**Homo sapiens PWWP4 Putative PWWP domain-containing DNA repair factor 4**

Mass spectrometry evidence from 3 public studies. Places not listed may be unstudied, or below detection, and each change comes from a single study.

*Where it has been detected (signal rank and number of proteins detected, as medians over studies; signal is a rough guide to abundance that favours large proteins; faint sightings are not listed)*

- hCMEC/D3 cells [rank 2100 of 3200 (1 study)]
- HAP1 cells [rank 3700 of 6400 (1 study)]
- A549-ACE2 cells [rank 3900 of 6300 (1 study)]
- A549-ACE2 cells (Homo sapiens with Severe acute respiratory syndrome coronavirus 2) [rank 4200 of 6300 (1 study)]